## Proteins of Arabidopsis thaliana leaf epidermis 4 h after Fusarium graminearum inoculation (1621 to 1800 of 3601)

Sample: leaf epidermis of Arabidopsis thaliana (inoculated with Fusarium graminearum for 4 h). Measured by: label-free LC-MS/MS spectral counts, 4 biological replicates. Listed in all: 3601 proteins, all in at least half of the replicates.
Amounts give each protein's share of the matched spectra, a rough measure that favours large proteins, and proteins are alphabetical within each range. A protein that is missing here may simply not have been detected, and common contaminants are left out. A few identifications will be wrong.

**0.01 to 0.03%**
- 4CLL5 – Peroxisomal OPC-8:0-CoA ligase 1
- AAC2 – ADP,ATP carrier protein 2, mitochondrial
- AAO – L-ascorbate oxidase
- AARE – Acylamino-acid-releasing enzyme
- AATP1 – ADP,ATP carrier protein 1, chloroplastic
- ABC1K3 – Protein ACTIVITY OF BC1 COMPLEX KINASE 3, chloroplastic
- ABCC8 – ABC transporter C family member 8
- ACP4 – Acyl carrier protein 4, chloroplastic
- ADK2 – Adenylate kinase 3
- ADNT1 – Mitochondrial adenine nucleotide transporter ADNT1
- AER – NADPH-dependent oxidoreductase 2-alkenal reductase
- AIG2LC – AIG2-like protein C
- ASA2 – Anthranilate synthase alpha subunit 2, chloroplastic
- At1g01170 – Protein of unknown function (DUF1138)
- At1g07040 – 2-oxoadipate dioxygenase/decarboxylase, chloroplastic
- At1g07080 – Thioredoxin superfamily protein
- At1g11820 – Glucan endo-1,3-beta-glucosidase 1
- At1g14650 – Probable splicing factor 3A subunit 1
- At1g17220 – Translation initiation factor IF-2, chloroplastic
- At1g30470 – SIT4 phosphatase-associated family protein
- At1g48090 – calcium-dependent lipid-binding family protein
- At1g65010 – Putative WEB family protein At1g65010, chloroplastic
- At1g73650 – Protein of unknown function (DUF1295)
- At1g76810 – eukaryotic translation initiation factor 2 (eIF-2) family protein
- At2g02050 – NADH dehydrogenase [ubiquinone] 1 beta subcomplex subunit 7
- At2g27730 – Uncharacterized protein At2g27730, mitochondrial
- At2g33255 – Haloacid dehalogenase-like hydrolase domain-containing protein At2g33255
- At2g33410 – RNA-binding (RRM/RBD/RNP motifs) family protein
- At2g34310 – unknown protein
- At2g39080 – NAD(P)-binding Rossmann-fold superfamily protein
- At2g47970 – NPL4-like protein 2
- At3g04480 – endoribonucleases
- At3g09350 – Fes1A
- At3g13560 – Glucan endo-1,3-beta-glucosidase 4
- At3g47070 – LOCATED IN: thylakoid, chloroplast thylakoid membrane, chloroplast, chloroplast envelope
- At3g47560 – alpha/beta-Hydrolases superfamily protein
- At3g49470 – Nascent polypeptide-associated complex subunit alpha-like protein 2
- At3g53970 – Probable proteasome inhibitor
- At3g54760 – dentin sialophosphoprotein-related
- At3g59980 – Nucleic acid-binding, OB-fold-like protein
- At4g01870 – tolB protein-related
- At4g04320 – malonyl-CoA decarboxylase family protein
- At4g11860 – Protein of unknown function (DUF544)
- At4g26870 – Aspartate--tRNA ligase 1, cytoplasmic
- At4g28400 – Probable protein phosphatase 2C 58
- At4g29670 – Thioredoxin-like 2-2, chloroplastic
- At4g30010 – unknown protein
- At4g36750 – Probable NAD(P)H dehydrogenase (quinone) FQR1-like 2
- At5g04420 – Galactose oxidase/kelch repeat superfamily protein
- At5g11330 – FAD/NAD(P)-binding oxidoreductase family protein
- At5g16450 – Putative 4-hydroxy-4-methyl-2-oxoglutarate aldolase 2
- At5g19140 – Aluminium induced protein with YGL and LRDR motifs
- At5g19240 – Uncharacterized GPI-anchored protein At5g19240
- At5g24165 – unknown protein
- At5g39590 – TLD-domain containing nucleolar protein
- At5g42570 – B-cell receptor-associated 31-like
- At5g53850 – Probable bifunctional methylthioribulose-1-phosphate dehydratase/enolase-phosphatase E1
- At5g58090 – Glucan endo-1,3-beta-glucosidase 6
- At5g64130 – cAMP-regulated phosphoprotein 19-related protein
- At5g66090 – unknown protein
- AXS1 – UDP-D-apiose/UDP-D-xylose synthase 1
- BGAL3 – Beta-galactosidase 3
- BIR2 – Inactive LRR receptor-like serine/threonine-protein kinase BIR2
- BSK7 – Serine/threonine-protein kinase BSK7
- CBSX2 – CBS domain-containing protein CBSX2, chloroplastic
- CDI – Protein CDI
- CLPD – Chaperone protein ClpD, chloroplastic
- COG2 – Conserved oligomeric Golgi complex subunit 2
- CP31B – RNA-binding protein CP31B, chloroplastic
- CSP1 – Cold shock protein 1
- CYP28 – Peptidyl-prolyl cis-trans isomerase CYP28, chloroplastic
- CYP71B2 – Cytochrome P450 71B2
- CYTC-1 – Cytochrome c-1
- DIT1 – Dicarboxylate transporter 1, chloroplastic
- EDS1 – Protein EDS1
- FAAH – Fatty acid amide hydrolase
- FAD-OXR – Berberine bridge enzyme-like 22
- FAHD1 – Oxaloacetate tautomerase FAHD1, mitochondrial
- FBA4 – Fructose-bisphosphate aldolase 4, cytosolic
- FER – Receptor-like protein kinase FERONIA
- FKBP17-2 – Peptidyl-prolyl cis-trans isomerase FKBP17-2, chloroplastic
- FSD2 – Superoxide dismutase [Fe] 2, chloroplastic
- FTRC – Ferredoxin-thioredoxin reductase catalytic chain, chloroplastic
- FTSH8 – ATP-dependent zinc metalloprotease FTSH 8, chloroplastic
- FTSZ2-2 – Cell division protein FtsZ homolog 2-2, chloroplastic
- FUM2 – Fumarate hydratase 2
- GAMMA-ADR – AP-1 complex subunit gamma-1
- GAMMACAL1 – Gamma carbonic anhydrase-like 1, mitochondrial
- GC6 – Golgin candidate 6
- GER2 – Putative GDP-L-fucose synthase 2
- GLTP1 – Glycolipid transfer protein 1
- GRIP – Protein GRIP
- GRXS15 – Monothiol glutaredoxin-S15, mitochondrial
- GSL-OH – Probable 2-oxoacid dependent dioxygenase
- GSTU16 – Glutathione S-transferase U16
- GSTU7 – Glutathione S-transferase U7
- HEME1 – Uroporphyrinogen decarboxylase 1, chloroplastic
- HPD – 4-hydroxyphenylpyruvate dioxygenase
- HSK – Homoserine kinase
- HSP90-1 – Heat shock protein 90-1
- IPS2 – Inositol-3-phosphate synthase isozyme 2
- KEA2 – K(+) efflux antiporter 2, chloroplastic
- KIN10 – SNF1-related protein kinase catalytic subunit alpha KIN10
- LIR1 – Light-regulated protein 1, chloroplastic
- LPA2 – Protein LPA2
- LRR-RLK – Probable leucine-rich repeat receptor-like serine/threonine-protein kinase At3g14840
- LSM3B – Sm-like protein LSM3B
- LTP3 – Non-specific lipid-transfer protein 3
- MDC12.19 – Protein GET4
- MEBL – Membrane protein of ER body-like protein
- MSI4 – WD-40 repeat-containing protein MSI4
- MTK – Methylthioribose kinase
- MTV1 – Protein MODIFIED TRANSPORT TO THE VACUOLE 1
- MVD1 – Diphosphomevalonate decarboxylase MVD1, peroxisomal
- ND5 – NADH-ubiquinone oxidoreductase chain 5
- NDB2 – External alternative NAD(P)H-ubiquinone oxidoreductase B2, mitochondrial
- ndhF – NAD(P)H-quinone oxidoreductase subunit 5, chloroplastic
- NPF2.10 – Protein NRT1/ PTR FAMILY 2.10
- NPF8.3 – Protein NRT1/ PTR FAMILY 8.3
- NTF2 – Nuclear transport factor 2
- OEP161 – Outer envelope pore protein 16-1, chloroplastic
- OEP64 – Outer envelope protein 64, chloroplastic
- OST3B – Probable dolichyl-diphosphooligosaccharide--protein glycosyltransferase subunit 3B
- OVA7 – Serine--tRNA ligase, chloroplastic/mitochondrial
- P5CSB – Delta-1-pyrroline-5-carboxylate synthase B
- PGDH3 – D-3-phosphoglycerate dehydrogenase 3, chloroplastic
- PGIP2 – Polygalacturonase inhibitor 2
- PHOS34 – Universal stress protein PHOS34
- PIN1 – Peptidyl-prolyl cis-trans isomerase Pin1
- PP2A2 – Serine/threonine-protein phosphatase PP2A-2 catalytic subunit
- PP2AB2 – Serine/threonine protein phosphatase 2A 55 kDa regulatory subunit B beta isoform
- PPA2 – Soluble inorganic pyrophosphatase 2
- PPC4-2 – Probable protein phosphatase 2C 21
- PPCS1 – Phosphopantothenate--cysteine ligase 1
- PPD3 – PsbP domain-containing protein 3, chloroplastic
- PPD6 – PsbP domain-containing protein 6, chloroplastic
- PSAK – Photosystem I reaction center subunit psaK, chloroplastic
- PTC52 – Protochlorophyllide-dependent translocon component 52, chloroplastic
- PTEN2A – Phosphatidylinositol 3,4,5-trisphosphate 3-phosphatase and protein-tyrosine-phosphatase PTEN2A
- PUX4 – Plant UBX domain-containing protein 4
- PUX8 – Plant UBX domain-containing protein 8
- RABG3B – Ras-related protein RABG3b
- RANGAP1 – RAN GTPase-activating protein 1
- RBP45B – Polyadenylate-binding protein RBP45B
- RFNR2 – Ferredoxin--NADP reductase, root isozyme 2, chloroplastic
- RH3 – DEAD-box ATP-dependent RNA helicase 3, chloroplastic
- RPL10B – Large ribosomal subunit protein uL16y
- rpl16 – Large ribosomal subunit protein uL16c
- RPL17A – Large ribosomal subunit protein uL22z
- RPL21A – Large ribosomal subunit protein eL21z/eL21y
- RPL35B – Large ribosomal subunit protein uL29y
- RPL38A – Large ribosomal subunit protein eL38z/eL38y
- RPS16A – Small ribosomal subunit protein uS9z
- SAHH2 – Adenosylhomocysteinase 2
- SBE2.2 – 1,4-alpha-glucan-branching enzyme 2-2, chloroplastic/amyloplastic
- SCPL42 – Serine carboxypeptidase-like 42
- SEC23B – Protein transport protein SEC23 B
- SEC24B – Protein transport protein SEC24 B
- SEC5A – Exocyst complex component SEC5A
- SGT1B – Protein SGT1 homolog B
- SKD1 – Protein SUPPRESSOR OF K(+) TRANSPORT GROWTH DEFECT 1
- SPP – Signal peptide peptidase
- TFCA – Tubulin-folding cofactor A
- THIC – Phosphomethylpyrimidine synthase, chloroplastic
- TIF3D1 – Eukaryotic translation initiation factor 3 subunit D
- TIF3K1 – Eukaryotic translation initiation factor 3 subunit K
- TOC34 – Translocase of chloroplast 34, chloroplastic
- U2A' – U2 small nuclear ribonucleoprotein A'
- UCR1-2 – Cytochrome b-c1 complex subunit Rieske-2, mitochondrial
- UEV1D – Ubiquitin-conjugating enzyme E2 variant 1D
- UGD1 – UDP-glucose 6-dehydrogenase 1
- UGT74F2 – UDP-glycosyltransferase 74F2
- UGT76C5 – UDP-glycosyltransferase 76C5
- UGT85A2 – UDP-glycosyltransferase 85A2
- VAC14 – Protein VAC14 homolog
- VDE1 – Violaxanthin de-epoxidase, chloroplastic
- VHA-a2 – V-type proton ATPase subunit a2
- VPS11 – Vacuolar protein-sorting-associated protein 11 homolog
- VPS41 – Vacuolar protein sorting-associated protein 41 homolog
- XDH1 – Xanthine dehydrogenase 1